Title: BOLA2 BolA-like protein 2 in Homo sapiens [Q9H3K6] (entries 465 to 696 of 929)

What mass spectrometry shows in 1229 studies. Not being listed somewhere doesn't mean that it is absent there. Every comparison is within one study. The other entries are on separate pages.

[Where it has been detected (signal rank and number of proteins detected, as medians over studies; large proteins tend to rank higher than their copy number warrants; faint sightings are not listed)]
• bone marrow leukemic blasts — no. 1100 of 2200 (1 study)
• intrahepatic cholangiocarcinoma cell lines — no. 1200 of 2700 (1 study)
• naive pluripotent stem cells — no. 1600 of 4300 (1 study)
• mature monocyte-derived dendritic cells (Homo sapiens with human herpesvirus 1) — no. 1500 of 3800 (1 study)
• OE19 cells — no. 1400 of 3200 (1 study)
• proximal colon — no. 950 of 1600 (1 study)
• breast tumor — no. 1600 of 4400 (6 studies, 1000 to 3200)
• circulating osteoprogenitor cells — no. 1300 of 2900 (1 study)
• pericytes — no. 2000 of 6500 (1 study)
• renal proximal tubular epithelial cells (Homo sapiens with BK polyomavirus) — no. 1900 of 6400 (1 study)
• anterior lens capsule — no. 1800 of 5500 (1 study)
• A-498 cells — no. 1800 of 5300 (2 studies, 700 to 2900)
• terminal ileum — no. 950 of 1500 (1 study)
• skeletal muscle myotubes — no. 1400 of 3400 (2 studies, 1000 to 1800)
• MDA-MB-436 cells — no. 1000 of 1600 (1 study)
• HMC3 cells — no. 2200 of 8100 (2 studies, 2200 to 2300)
• adipose-derived stem cells — no. 1400 of 3100 (1 study)
• tonsil — no. 1500 of 3600 (2 studies, 1400 to 1600)
• renal proximal tubular epithelial cells — no. 2000 of 6400 (1 study)
• lung tumor — no. 1600 of 4100 (4 studies, 1400 to 2100)
• HK-2 cells (Homo sapiens with Severe acute respiratory syndrome coronavirus 2) — no. 1600 of 4300 (1 study)
• pancreatic tumor epithelium — no. 1400 of 3200 (1 study)
• SF188 cells — no. 1300 of 2800 (1 study)
• vertebra — no. 1900 of 5700 (1 study)
• ascending colon — no. 1200 of 2300 (1 study)
• low-density neutrophils — no. 1400 of 3200 (1 study)
• EA.hy926 cells — no. 2200 of 7900 (2 studies, 710 to 3800)
• colon — no. 1700 of 4400 (5 studies, 1500 to 2400)
• bronchoalveolar lavage fluid — no. 1100 of 2000 (3 studies, 740 to 1200)
• A549 cells (Homo sapiens with Human adenovirus C serotype 5) — no. 1900 of 5600 (1 study)
• brain — no. 1700 of 4500 (4 studies, 900 to 2500)
• paraganglioma — no. 1500 of 3500 (1 study)
• neutrophils — no. 1400 of 3200 (3 studies, 790 to 1700)
• intestinal epithelial cell monolayers — no. 1900 of 5500 (1 study)
• platelets — no. 1500 of 3500 (5 studies, 900 to 2400)
• intervertebral disc — no. 950 of 1400 (1 study)
• CHME3 cells — no. 1600 of 3800 (1 study)
• MKN45 cells — no. 1300 of 2400 (1 study)
• iPS cells — no. 1600 of 3800 (4 studies, 1400 to 1700)
• liver sinusoidal endothelial cells — no. 2100 of 6800 (1 study)
• sperm — no. 1500 of 3300 (6 studies, 860 to 2900)
• pluripotent stem cells — no. 1900 of 5600 (1 study)
• kidney organoids — no. 1600 of 3800 (2 studies, 1100 to 2100)
• Kasumi-1 cells — no. 1700 of 4500 (3 studies, 1500 to 2300)
• OKF6/TERT1 cells — no. 1700 of 4100 (1 study)
• frontal cortex — no. 1900 of 5500 (2 studies, 1400 to 2400)
• blood platelets — no. 1300 of 2600 (4 studies, 1100 to 1600)
• RMG-1 cells — no. 1300 of 2500 (1 study)
• oral squamous cell carcinoma — no. 1800 of 4600 (1 study)
• neural stem cell spheroids — no. 1400 of 2600 (1 study)
• pancreatic tumor — no. 1300 of 2600 (3 studies, 1200 to 3300)
• BxPC-3 cells — no. 1500 of 3300 (3 studies, 710 to 1500)
• HFF-1 cells (Homo sapiens with Monkeypox virus) — no. 1500 of 3000 (1 study)
• left ventricle myocardium — no. 1400 of 2700 (1 study)
• HK-2 cells — no. 1800 of 4600 (2 studies, 1200 to 2500)
• granulosa cells — no. 1700 of 4000 (4 studies, 1000 to 3100)
• KGN cells — no. 1700 of 4100 (3 studies, 1500 to 2700)
• Huh7 cells (Homo sapiens with Severe acute respiratory syndrome coronavirus 2) — no. 2100 of 5900 (2 studies, 1600 to 2600)
• Caco-2 cells (Homo sapiens with Severe acute respiratory syndrome coronavirus 2) — no. 1900 of 5100 (4 studies, 1500 to 2400)
• spleen — no. 1500 of 3200 (1 study)
• skeletal muscle fibers — no. 1400 of 2800 (2 studies, 1200 to 1700)
• RERF-LC-KJ cells — no. 1600 of 3300 (1 study)
• kidney — no. 1700 of 3900 (3 studies, 1600 to 2500)
• skull — no. 2000 of 5100 (1 study)
• induced neurons — no. 2200 of 6700 (4 studies, 1200 to 3400)
• triple-negative breast cancer cells — no. 1300 of 2300 (1 study)
• glioblastoma tumor — no. 1500 of 3100 (1 study)
• frontal lobe — no. 1500 of 3000 (1 study)
• Ewing sarcoma cells — no. 2400 of 7300 (1 study)
• mural thrombus — no. 1200 of 1700 (1 study)
• A549-hACE2 cells (Homo sapiens with Severe acute respiratory syndrome coronavirus 2) — no. 2300 of 6700 (1 study)
• epidermal keratinocytes — no. 1400 of 2500 (2 studies, 690 to 2100)
• pancreatic stroma — no. 1200 of 2000 (1 study)
• colon mucosa — no. 1800 of 4200 (3 studies, 1600 to 2000)
• ReN-derived astrocytes — no. 1300 of 2300 (1 study)
• cardiac organoids — no. 2000 of 5200 (2 studies, 1900 to 2200)
• T2 cells — no. 1900 of 4700 (1 study)
• A549-hACE2 cells — no. 2300 of 6700 (1 study)
• cardiac fibroblasts — no. 1800 of 3900 (1 study)
• exocrine pancreas — no. 2100 of 5800 (2 studies, 1900 to 2300)
• Ewing sarcoma xenograft tumors (Homo sapiens with Mus musculus) — no. 2100 of 5600 (1 study)
• parietal cortex — no. 1700 of 3700 (1 study)
• ovarian carcinoma — no. 1900 of 4400 (1 study)
• LNCaP-abl cells — no. 1200 of 1900 (1 study)
• SNU-C5 cells (Homo sapiens with Escherichia coli) — no. 2700 of 9100 (1 study)
• ABC-1 cells — no. 1600 of 3300 (1 study)
• UM-UC-3 cells — no. 1800 of 4100 (2 studies, 1500 to 2200)
• peripheral blood leukemia cells — no. 2100 of 5600 (3 studies, 1500 to 2200)
• hippocampus — no. 1900 of 4200 (3 studies, 1800 to 2000)
• endothelial cells — no. 1900 of 4300 (1 study)
• SCaBER cells — no. 2100 of 5400 (1 study)
• SNU-C5 cells — no. 2600 of 8000 (1 study)
• brown adipocytes — no. 1600 of 3100 (1 study)
• high-grade glioma — no. 1700 of 3500 (2 studies, 1500 to 1900)
• ileum — no. 1700 of 3500 (1 study)
• skeletal muscle — no. 1500 of 2700 (9 studies, middle half 1300 to 1500)
• OMM2.3 cells — no. 1700 of 3300 (1 study)
• UPMM2 cells — no. 1600 of 3000 (1 study)
• pancreas — no. 2300 of 6200 (3 studies, 760 to 2900)
• SiHa cells (Homo sapiens with Human papillomavirus type 16) — no. 1800 of 3900 (1 study)
• iPSC-derived podocytes — no. 1700 of 3400 (1 study)
• pancreatic tumor stroma — no. 1300 of 1900 (1 study)
• right ventricle myocardium — no. 1500 of 2600 (1 study)
• skin — no. 2000 of 4700 (5 studies, 1200 to 2300)
• right atrium — no. 2100 of 5200 (2 studies, 2100 to 2200)
• iPSC-derived macrophages — no. 2000 of 4500 (4 studies, 1100 to 3300)
• internal thoracic artery endothelial cells — no. 1600 of 3000 (1 study)
• mesangial cells — no. 2400 of 6800 (1 study)
• heart — no. 1600 of 3000 (2 studies, 1200 to 2000)
• thyroid gland — no. 1900 of 4100 (2 studies, 1500 to 2300)
• prostate — no. 2000 of 4700 (2 studies, 1400 to 2600)
• ERα-CALUX cells — no. 2000 of 4700 (1 study)
• CA1 region of hippocampus — no. 2200 of 5300 (1 study)
• amnion — no. 1400 of 2100 (1 study)
• iPSC-derived microglia — no. 2100 of 4800 (4 studies, 1100 to 2700)
• MKL-1 cells (Homo sapiens with Merkel cell polyomavirus) — no. 1900 of 3900 (1 study)
• adipocytes — no. 1800 of 3700 (2 studies, 1500 to 2200)
• NCH82 cells — no. 1500 of 2600 (1 study)
• HaCaT cells (Homo sapiens with Human alphaherpesvirus 1) — no. 2300 of 5800 (1 study)
• MOLT-4 cells — no. 2200 of 5600 (2 studies, 1100 to 3400)
• bile — no. 1400 of 2000 (2 studies, 1300 to 1400)
• luminal progenitor cells — no. 2300 of 5800 (1 study)
• pancreatic neuroendocrine neoplasm — no. 2500 of 7000 (1 study)
• pelvis bone marrow — no. 2300 of 5500 (1 study)
• UPMM3 cells — no. 1700 of 3200 (1 study)
• stratum corneum — no. 1800 of 3500 (1 study)
• DKFZ-BT66 cells — no. 2300 of 5700 (1 study)
• hepatocytes — no. 2100 of 4500 (1 study)
• peripheral blood mononuclear cells — no. 2400 of 6100 (4 studies, 530 to 3400)
• bladder cancer cell lines — no. 2200 of 4900 (1 study)
• lung — no. 1800 of 3200 (8 studies, middle half 1300 to 2200)
• LS174T cells — no. 2100 of 4700 (2 studies, 1100 to 3200)
• sensorimotor cortex — no. 1800 of 3200 (1 study)
• PNT1A cells — no. 2300 of 5300 (1 study)
• brainstem — no. 2000 of 4000 (1 study)
• kidney tubules — no. 2200 of 5000 (1 study)
• vertebra bone marrow — no. 2300 of 5400 (1 study)
• peripheral blood AML blasts — no. 2300 of 5500 (1 study)
• H226 cells — no. 1800 of 3100 (1 study)
• tumor — no. 2500 of 6200 (1 study)
• medulla oblongata — no. 1700 of 2900 (1 study)
• A673 cells — no. 2400 of 5900 (2 studies, 1600 to 3300)
• acute myeloid leukemia cells — no. 2100 of 4300 (1 study)
• infrarenal aorta — no. 1500 of 2300 (1 study)
• cerebral cortex — no. 2400 of 5500 (5 studies, 1600 to 4600)
• coronary artery smooth muscle cells — no. 1900 of 3600 (2 studies, 1800 to 2100)
• Flp-In T-REx 293 cells — no. 2900 of 8300 (1 study)
• HFFF2 cells (Homo sapiens with Human betaherpesvirus 5) — no. 2700 of 6800 (1 study)
• UPMD2 cells — no. 1800 of 3200 (1 study)
• middle temporal gyrus — no. 1800 of 3200 (1 study)
• HFF-1 cells — no. 2200 of 4700 (4 studies, 1400 to 3200)
• premotor cortex — no. 2000 of 3700 (1 study)
• AML blasts — no. 2500 of 5800 (2 studies, 2300 to 2600)
• visceral adipose tissue — no. 1600 of 2500 (1 study)
• left ventricle — no. 2300 of 5000 (3 studies, 2100 to 2600)
• ovarian clear cell carcinoma cells — no. 2600 of 6100 (1 study)
• HFFF-TERT fibroblasts — no. 2700 of 6900 (2 studies, 1400 to 4100)
• left atrium — no. 2400 of 5300 (1 study)
• muscle-tendon tissue — no. 1800 of 3000 (1 study)
• colon submucosa/wall — no. 1800 of 3000 (1 study)
• prefrontal cortex — no. 2400 of 5100 (2 studies, 520 to 4200)
• sonicate fluid — no. 1700 of 2700 (1 study)
• amniotic fluid cells — no. 1700 of 2700 (1 study)
• LGG275 astrocytoma cells — no. 2400 of 5300 (1 study)
• podocytes — no. 1600 of 2400 (1 study)
• cancer-associated fibroblasts — no. 2700 of 6700 (2 studies, 1500 to 4000)
• HFFF-TERT fibroblasts (Homo sapiens with Vaccinia virus) — no. 2800 of 6900 (2 studies, 1400 to 4200)
• CD34+ bone marrow cells — no. 2100 of 4100 (1 study)
• MCF7 and T47D cells — no. 2900 of 7400 (1 study)
• placental villi (Homo sapiens with Zika virus) — no. 1900 of 3200 (1 study)
• lymphoblastoid cells — no. 2000 of 3600 (2 studies, 1800 to 2300)
• metastatic pancreatic ductal adenocarcinoma tumor — no. 2800 of 7000 (1 study)
• heart left ventricle — no. 2800 of 6800 (2 studies)
• exocrine pancreas parenchyma — no. 1700 of 2500 (1 study)
• diffuse intrinsic pontine glioma cells — no. 2000 of 3300 (1 study)
• cortical organoids — no. 2400 of 4900 (3 studies, 1100 to 2500)
• SEM cells — no. 3100 of 8100 (1 study)
• Patu-T cells — no. 1800 of 2800 (1 study)
• kidney cortex — no. 2800 of 6200 (1 study)
• BEAS-2B cells — no. 2500 of 5100 (2 studies, 630 to 4400)
• urothelial tumoroids — no. 2200 of 3800 (1 study)
• BT-20 cells — no. 2700 of 6000 (2 studies, 420 to 5100)
• cerebellum — no. 2200 of 3800 (2 studies, 1900 to 2400)
• induced hepatocytes — no. 2700 of 5900 (1 study)
• COR-L24 cells — no. 3300 of 8500 (1 study)
• GSC456 glioblastoma stem cells — no. 3000 of 7000 (1 study)
• B cells — no. 2500 of 4900 (2 studies, 2000 to 3100)
• occipital cortex — no. 2300 of 3800 (1 study)
• monocyte-derived mature dendritic cells (Homo sapiens with Human alphaherpesvirus 2) — no. 2300 of 3900 (1 study)
• Huh7 cells (Homo sapiens with MERS coronavirus) — no. 3000 of 6900 (1 study)
• mature monocyte-derived dendritic cells — no. 2300 of 3800 (1 study)
• iPSC-derived retinal pigment epithelium — no. 3200 of 7600 (1 study)
• right atrial appendage — no. 2300 of 3900 (1 study)
• placental villi — no. 2100 of 3200 (1 study)
• perirhinal cortex — no. 2600 of 4900 (1 study)
• bone marrow mesenchymal stem cells — no. 2800 of 5500 (2 studies, 1900 to 3800)
• urothelial tumor cells — no. 2300 of 3700 (1 study)
• entorhinal cortex — no. 2600 of 4800 (1 study)
• myocardium — no. 2900 of 6000 (1 study)
• RC-K8 cells — no. 3400 of 7800 (1 study)
• SU.86.86 cells — no. 3400 of 7900 (1 study)
• Burkitt lymphoma tumor — no. 2700 of 4900 (1 study)
• synovial membrane — no. 3200 of 7000 (1 study)
• hepatic stellate cells — no. 3100 of 6400 (1 study)
• HSC-6 cells — no. 2200 of 3200 (1 study)
• differentiated neurons — no. 2200 of 3200 (1 study)
• THP-1 macrophages (Homo sapiens with Vaccinia virus) — no. 3300 of 7200 (1 study)
• C-28/I2 cells — no. 2400 of 3800 (1 study)
• neural stem cells — no. 3600 of 8400 (2 studies, 1100 to 6100)
• K029A cells — no. 3200 of 6600 (1 study)
• imBMEP-A cells — no. 2400 of 3500 (1 study)
• HSMM-C3 cells — no. 2600 of 4100 (1 study)
• cancer cell lines — no. 3300 of 6600 (1 study)
• liver — no. 2800 of 4800 (11 studies, middle half 2300 to 3100)
• interventricular septum — no. 3000 of 5400 (1 study)
• bile duct — no. 2800 of 4600 (1 study)
• HCCLM3 cells — no. 3100 of 5800 (1 study)
• ARPE-19 cells — no. 3300 of 6600 (2 studies, 1500 to 5200)
• LNCaP AI cells — no. 3400 of 6700 (1 study)
• intermediate monocytes — no. 2700 of 4100 (1 study)
• fibroblasts — no. 3400 of 6800 (5 studies, 1000 to 4900)
• NCI-H1568 cells — no. 3500 of 7200 (1 study)
• hippocampal graft (Homo sapiens with Mus musculus) — no. 3700 of 7600 (1 study)
• mammary epithelial and breast cancer cell lines — no. 2800 of 4300 (1 study)
• soleus muscle — no. 2900 of 4700 (2 studies, 1800 to 4000)
• retinal pigment epithelium — no. 3600 of 7100 (1 study)
• valve interstitial cells — no. 3700 of 7600 (1 study)
• HFFF-TERT fibroblasts (Homo sapiens with Human betaherpesvirus 5) — no. 3800 of 7800 (1 study)
• GP2d cells — no. 3400 of 6200 (1 study)
• osteosarcoma cells — no. 3700 of 7100 (1 study)
• HFFF-TERT fibroblasts (Homo sapiens with human cytomegalovirus) — no. 3300 of 5800 (1 study)
• TEX cells — no. 3600 of 6800 (1 study)